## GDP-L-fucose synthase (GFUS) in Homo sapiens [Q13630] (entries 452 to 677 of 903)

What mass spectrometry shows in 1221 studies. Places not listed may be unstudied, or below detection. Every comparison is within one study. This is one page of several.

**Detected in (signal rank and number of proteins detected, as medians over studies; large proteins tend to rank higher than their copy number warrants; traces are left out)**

• OECM-1 cells  no. 2100 of 6700 (1 study)
• RPE1 cells  no. 1400 of 3000 (5 studies, 860 to 2400)
• ES-2 cells  no. 1800 of 4800 (1 study)
• WaGa cells (Homo sapiens with Merkel cell polyomavirus)  no. 1700 of 4200 (1 study)
• KGN cells  no. 1700 of 4100 (3 studies, 1300 to 2000)
• telencephalic organoids  no. 2000 of 5900 (1 study)
• OCI-AML3 cells  no. 1700 of 4300 (3 studies, 1000 to 2200)
• myoblasts (Homo sapiens with Zika virus)  no. 1500 of 3300 (1 study)
• SW48 cells  no. 1500 of 3400 (1 study)
• premotor cortex  no. 1600 of 3700 (1 study)
• hepatic progenitor cells  no. 1500 of 3400 (1 study)
• EA.hy926 cells  no. 2300 of 7900 (2 studies, 2100 to 2600)
• KARPAS-45 cells  no. 1500 of 3400 (1 study)
• LS1034 cells  no. 2400 of 7900 (1 study)
• KMS-34 cells  no. 1800 of 4700 (1 study)
• SUIT-2 cells  no. 1300 of 2300 (2 studies)
• MDA-MB-435 cells  no. 1200 of 2000 (1 study)
• HFF-1 cells (Homo sapiens with Monkeypox virus)  no. 1500 of 3000 (1 study)
• prefrontal cortex  no. 1900 of 5100 (2 studies, 840 to 3000)
• kidney cortex  no. 1500 of 3100 (3 studies, 470 to 2600)
• induced pluripotent stem cells  no. 2300 of 7300 (18 studies, middle half 1600 to 2600)
• bladder cancer cell lines  no. 1900 of 4900 (1 study)
• U1 cells (Homo sapiens with Human immunodeficiency virus 1)  no. 2200 of 6400 (1 study)
• PeTa cells  no. 1600 of 3700 (1 study)
• HSB-2 cells  no. 1600 of 3300 (1 study)
• SIG-M5 cells  no. 2100 of 5800 (1 study)
• iPSC-derived macrophages  no. 2000 of 5300 (3 studies, 1900 to 2200)
• internal thoracic artery endothelial cells  no. 1500 of 3000 (1 study)
• SK-N-BE(2)-C cells  no. 1900 of 4700 (1 study)
• activated CD4+ T cells  no. 1600 of 3400 (1 study)
• peripheral blood AML blasts  no. 2100 of 5500 (1 study)
• HAP1 cells  no. 2300 of 7100 (11 studies, middle half 1700 to 3200)
• OMM2.5 cells  no. 1600 of 3400 (1 study)
• CD34+ hematopoietic stem/progenitor cells  no. 2300 of 7000 (1 study)
• T24 cells  no. 1500 of 3000 (3 studies, 1200 to 1500)
• 143B cells  no. 1900 of 4500 (1 study)
• HMEC-1 cells  no. 1600 of 3300 (1 study)
• brainstem  no. 1800 of 4000 (1 study)
• white matter  no. 2000 of 5200 (2 studies, 1800 to 2200)
• adrenal medulla  no. 1400 of 2400 (1 study)
• prostate cancer cells  no. 2600 of 8400 (2 studies, 980 to 4100)
• urinary bladder  no. 1900 of 4600 (1 study)
• hippocampus  no. 1800 of 4200 (3 studies, 1500 to 2100)
• peripheral blood leukemia cells  no. 2100 of 5600 (3 studies, 2000 to 2200)
• NCI-H1650 cells  no. 1600 of 3300 (1 study)
• WM239A cells  no. 2400 of 7200 (1 study)
• iPSC-derived cardiac cells  no. 2300 of 6800 (1 study)
• brainstem organoids  no. 1500 of 3000 (1 study)
• brain  no. 2000 of 4900 (4 studies, 1500 to 3300)
• ACHN cells  no. 1600 of 3400 (1 study)
• meningioma  no. 1300 of 2100 (1 study)
• semen  no. 1200 of 1800 (1 study)
• prostate  no. 1400 of 2500 (3 studies, 1000 to 1500)
• Caco-2 cells  no. 2000 of 5200 (5 studies, 1100 to 3200)
• infrarenal aorta  no. 1400 of 2300 (1 study)
• SNU-387 cells  no. 2300 of 6300 (2 studies, 2100 to 2400)
• A375 cells  no. 2100 of 5600 (12 studies, middle half 1700 to 2500)
• mitral valve  no. 1500 of 3000 (1 study)
• glioblastoma tumor  no. 1600 of 3100 (1 study)
• HT-1080 cells  no. 2000 of 5000 (5 studies, 1200 to 3300)
• intermediate monocytes  no. 1800 of 4100 (1 study)
• olfactory bulb  no. 1600 of 3000 (2 studies, 1400 to 1700)
• WM-266-4 cells  no. 1400 of 2500 (1 study)
• THP-1 cells (Homo sapiens with Mycobacterium marinum)  no. 1600 of 3100 (1 study)
• OKF6/TERT1 cells  no. 1800 of 4100 (1 study)
• monocytes  no. 1500 of 2900 (4 studies, 1100 to 2000)
• PANC-1 and stellate cell co-culture  no. 1300 of 2200 (1 study)
• adipose tissue mast cells  no. 1600 of 3000 (1 study)
• pericytes  no. 2300 of 6500 (1 study)
• monocyte-derived macrophages  no. 2200 of 5800 (5 studies, 1900 to 2300)
• UM-UC-3 cells  no. 1900 of 4100 (2 studies, 1600 to 2200)
• SU.86.86 cells  no. 2600 of 7900 (1 study)
• Hep3B2.1-7 cells  no. 2300 of 6600 (1 study)
• EBC-1 cells  no. 2400 of 7100 (1 study)
• monocytes (Homo sapiens with Zika virus)  no. 1600 of 2800 (1 study)
• HepaRG cells  no. 1400 of 2300 (2 studies, 1300 to 1500)
• B-ALL cells  no. 1200 of 1800 (1 study)
• cultured adipocytes  no. 2300 of 6000 (1 study)
• A549 cells (Homo sapiens with Severe acute respiratory syndrome coronavirus 2)  no. 1900 of 4100 (4 studies, 1100 to 2300)
• granulosa cells  no. 1800 of 4000 (4 studies, 1400 to 2500)
• K029A cells  no. 2300 of 6300 (1 study)
• fibroblastic foci  no. 1500 of 2700 (1 study)
• EOL-1 cells  no. 2200 of 5900 (1 study)
• SK-N-BE(2) cells  no. 2400 of 6800 (2 studies, 1600 to 3200)
• U-87 MG cells  no. 2500 of 7400 (3 studies, 1600 to 4600)
• SW1710 cells  no. 1500 of 2500 (1 study)
• differentiated neural progenitor cells  no. 2300 of 5900 (1 study)
• 3D bone model  no. 1700 of 3300 (1 study)
• 1321N1 cells  no. 3100 of 11000 (1 study)
• induced neurons  no. 2400 of 6400 (5 studies, 1300 to 3300)
• placental villi (Homo sapiens with Zika virus)  no. 1700 of 3200 (1 study)
• Caki-2 cells  no. 1700 of 3300 (1 study)
• HFFF-TERT fibroblasts  no. 2500 of 6900 (2 studies, 1600 to 3300)
• liver spheroids  no. 2300 of 5900 (1 study)
• MNT-1 cells  no. 2300 of 5800 (2 studies, 1800 to 2800)
• MelJuSo cells  no. 2100 of 5000 (2 studies, 1800 to 2400)
• pericytes (Homo sapiens with Human immunodeficiency virus 1 with Severe acute respiratory syndrome coronavirus 2)  no. 2400 of 6500 (1 study)
• NCI-H1568 cells  no. 2500 of 7200 (1 study)
• placental villi  no. 1700 of 3200 (1 study)
• entorhinal cortex  no. 2100 of 4800 (1 study)
• dorsolateral prefrontal cortex  no. 1600 of 2800 (1 study)
• RS4;11 cells  no. 2300 of 5800 (1 study)
• osteosarcoma cells  no. 2600 of 7100 (1 study)
• retinal pigment epithelium  no. 2600 of 7100 (1 study)
• THP-1 macrophages (Homo sapiens with Vaccinia virus)  no. 2600 of 7200 (1 study)
• pericytes (Homo sapiens with Severe acute respiratory syndrome coronavirus 2)  no. 2500 of 6500 (1 study)
• skeletal muscle  no. 1700 of 3200 (3 studies, 1300 to 2100)
• iPSC-derived myoblasts  no. 2300 of 5700 (1 study)
• HFFF-TERT fibroblasts (Homo sapiens with human cytomegalovirus)  no. 2300 of 5800 (1 study)
• HFFF-TERT fibroblasts (Homo sapiens with Vaccinia virus)  no. 2600 of 6900 (2 studies, 1800 to 3400)
• cytotrophoblast progenitor cells  no. 1700 of 2900 (1 study)
• GP2d cells  no. 2400 of 6200 (1 study)
• alveolar type 2 epithelial cells  no. 1600 of 2600 (1 study)
• ME-1 cells  no. 2300 of 5800 (1 study)
• UT-7 cells  no. 2400 of 5900 (1 study)
• cerebellum  no. 1900 of 3700 (3 studies, 1700 to 1900)
• bone marrow stromal stem cells  no. 1900 of 3700 (1 study)
• hippocampal graft (Homo sapiens with Mus musculus)  no. 2700 of 7600 (1 study)
• NT2-D1 cells  no. 2200 of 4800 (1 study)
• bone marrow plasma cells  no. 2200 of 4900 (2 studies, 1800 to 2600)
• podocytes  no. 1600 of 2700 (2 studies, 1300 to 2000)
• HEK293 cells  no. 2600 of 7000 (32 studies, middle half 2000 to 3300)
• WI-38 cells  no. 1600 of 2500 (1 study)
• cardiac organoids  no. 2300 of 5200 (2 studies, 1700 to 2900)
• Kasumi-1 cells  no. 2200 of 5000 (2 studies, 2200 to 2300)
• ascending colon  no. 1500 of 2300 (1 study)
• A549-hACE2 cells (Homo sapiens with Severe acute respiratory syndrome coronavirus 2)  no. 2600 of 6700 (1 study)
• Mono-Mac-6 cells  no. 2400 of 6000 (1 study)
• MIA PaCa-2 cells  no. 2400 of 5700 (8 studies, middle half 2100 to 2600)
• iPSC-derived cortical neurons  no. 2300 of 5500 (2 studies, 2300 to 2400)
• ECRF24 cells  no. 1800 of 3300 (1 study)
• MD55A3 cells  no. 2800 of 7700 (1 study)
• DKFZ-BT40 cells  no. 2400 of 5600 (1 study)
• HK-2 cells  no. 2200 of 4600 (2 studies, 1800 to 2500)
• A549 cells (Homo sapiens with Simian adenovirus Y25 with Severe acute respiratory syndrome coronavirus 2)  no. 2600 of 6400 (1 study)
• HPB-ALL cells  no. 1800 of 3200 (1 study)
• iPSC-derived dopaminergic neurons  no. 3000 of 8800 (1 study)
• HEK293T cells  no. 2400 of 5700 (34 studies, middle half 2000 to 3000)
• H9 embryonic stem cells  no. 2200 of 4600 (1 study)
• SW480 cells  no. 2700 of 6900 (7 studies, 2100 to 3800)
• cortical organoids  no. 2200 of 4900 (4 studies, 1300 to 3100)
• OVCAR-3 cells  no. 3000 of 8700 (2 studies, 1200 to 4700)
• A549-hACE2 cells  no. 2600 of 6700 (1 study)
• KYSE-270 cells  no. 2900 of 8300 (1 study)
• valve interstitial cells  no. 2800 of 7600 (1 study)
• pancreatic cancer cells  no. 2700 of 7000 (2 studies, 1900 to 3500)
• A549-ACE2 cells  no. 2400 of 5700 (3 studies, 2300 to 2900)
• BJ fibroblasts  no. 1600 of 2500 (1 study)
• colorectal cancer organoids  no. 2600 of 6300 (2 studies, 2300 to 2900)
• uterine fluid  no. 1600 of 2400 (1 study)
• SEM cells  no. 2900 of 8100 (1 study)
• A2780 cells  no. 2800 of 7300 (3 studies, 2000 to 3200)
• skin mast cells  no. 1800 of 2900 (1 study)
• A375R cells  no. 2500 of 5600 (1 study)
• UMRC-2 cells  no. 1600 of 2400 (1 study)
• MKL-1 cells (Homo sapiens with Merkel cell polyomavirus)  no. 2100 of 3900 (1 study)
• pancreatic β-like cell spheroids  no. 1600 of 2400 (1 study)
• iPSC-derived astrocytes (Homo sapiens with JC polyomavirus)  no. 2900 of 7600 (1 study)
• cancer-associated fibroblasts  no. 2700 of 6700 (2 studies, 1100 to 4400)
• fibroblasts (Homo sapiens with Human betaherpesvirus 5)  no. 2800 of 6900 (1 study)
• SD-1 cells  no. 2500 of 5700 (1 study)
• TEX cells  no. 2700 of 6800 (1 study)
• pancreatic stellate cells  no. 2200 of 4200 (1 study)
• A549-ACE2 cells (Homo sapiens with Severe acute respiratory syndrome coronavirus 2)  no. 2500 of 5700 (3 studies, 2100 to 2900)
• intestine  no. 1700 of 2600 (1 study)
• IGROV1 cells  no. 2400 of 5200 (1 study)
• HEK293A cells  no. 2200 of 4400 (1 study)
• hepatocyte-like cells  no. 1900 of 3300 (1 study)
• SW480 and SW620 cells  no. 2100 of 3700 (1 study)
• adipocytes  no. 2100 of 3700 (2 studies, 1900 to 2200)
• H4 cells  no. 2400 of 5100 (1 study)
• GAMG cells  no. 2800 of 7000 (2 studies, 2800 to 2900)
• LUHMES cells  no. 2300 of 4700 (2 studies, 2300 to 2400)
• PLB-985 cells  no. 2600 of 5900 (1 study)
• HMC3 cells  no. 3100 of 8100 (2 studies, 1800 to 4400)
• RCC4 cells  no. 2700 of 6300 (1 study)
• LGG275 astrocytoma cells  no. 2500 of 5300 (1 study)
• platelets  no. 2000 of 3500 (5 studies, 1400 to 2600)
• AMO-1 cells  no. 2200 of 3900 (2 studies, 1700 to 2600)
• SGBS preadipocytes  no. 1800 of 2600 (1 study)
• cardiac microtissue  no. 2000 of 3300 (1 study)
• trophoblast stem cells  no. 2500 of 5200 (2 studies, 2000 to 3000)
• myocardium  no. 1800 of 2800 (1 study)
• HFF-1 cells (Homo sapiens with Human betaherpesvirus 5)  no. 2500 of 5100 (1 study)
• diffuse intrinsic pontine glioma cells  no. 2000 of 3300 (1 study)
• fibroblasts (Homo sapiens with Murine respirovirus)  no. 3000 of 7300 (1 study)
• iPSC-derived neural cells  no. 3200 of 8300 (1 study)
• PL-21 cells  no. 2600 of 5700 (1 study)
• 293T cells (Homo sapiens with Severe acute respiratory syndrome coronavirus 2)  no. 3000 of 7600 (1 study)
• temporal artery  no. 2300 of 4200 (1 study)
• iPSC-derived retinal pigment epithelium  no. 3000 of 7600 (1 study)
• foreskin fibroblasts  no. 1900 of 3000 (3 studies, 1500 to 2700)
• COR-L24 cells  no. 3200 of 8500 (1 study)
• olfactory neuroepithelial cells  no. 1900 of 2900 (1 study)
• high-grade glioma  no. 2400 of 4600 (1 study)
• paraganglioma  no. 2100 of 3500 (1 study)
• 293T cells  no. 3100 of 7600 (1 study)
• MM6 cells  no. 2700 of 5900 (1 study)
• glioblastoma stem cells  no. 2100 of 3400 (1 study)
• ovarian clear cell carcinoma cells  no. 2800 of 6100 (1 study)
• Tig120 fibroblasts  no. 2100 of 3500 (1 study)
• Burkitt lymphoma tumor  no. 2500 of 4900 (1 study)
• iPSC-derived podocytes  no. 2100 of 3400 (1 study)
• meibomian gland carcinoma cells  no. 2200 of 3800 (1 study)
• SeAx cells  no. 2100 of 3500 (1 study)
• stem cell-derived cerebral organoids  no. 2700 of 5600 (1 study)
• NB4 cells  no. 2800 of 6000 (1 study)
• SiHa cells (Homo sapiens with Human papillomavirus type 16)  no. 2300 of 3900 (1 study)
• tumor pericytes  no. 2800 of 5600 (1 study)
• LM2 cells  no. 3200 of 7400 (1 study)
• MOLT-4 cells  no. 2800 of 5600 (2 studies, 2500 to 3100)
• WPMY-1 cells  no. 2100 of 3100 (1 study)
• A549-ACE2 cells (Homo sapiens with Severe acute respiratory syndrome-related coronavirus)  no. 2800 of 5700 (1 study)
• left atrium  no. 2700 of 5300 (1 study)
• SNU-423 cells  no. 3100 of 6600 (1 study)
• HCCLM3 cells  no. 2900 of 5800 (1 study)
• T-ALL cells  no. 3300 of 7500 (1 study)
• DKFZ-BT66 cells  no. 2900 of 5700 (1 study)
• urothelial tumoroids  no. 2400 of 3800 (1 study)
• myotubes  no. 2700 of 4800 (1 study)
• SK-N-SH cells (Homo sapiens with West Nile virus)  no. 2200 of 3200 (1 study)
• kidney organoids  no. 2400 of 3800 (2 studies, 2000 to 2800)
• SK-MEL-28 cells  no. 4000 of 11000 (1 study)
• HSC-6 cells  no. 2200 of 3200 (1 study)
• left ventricle  no. 2800 of 5000 (5 studies, 2600 to 3600)
• SET-2 cells  no. 3000 of 5900 (1 study)